**Oryza sativa Os12g0502000, Protein SPIRAL1-like 3**

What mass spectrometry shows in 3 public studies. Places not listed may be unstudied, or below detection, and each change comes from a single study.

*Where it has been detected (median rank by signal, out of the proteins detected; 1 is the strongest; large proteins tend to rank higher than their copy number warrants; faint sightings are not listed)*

* cultured cells  no. 1200 of 1900 (1 study)
* seedling  no. 2500 of 4200 (1 study)
* leaf  no. 3900 of 7500 (1 study)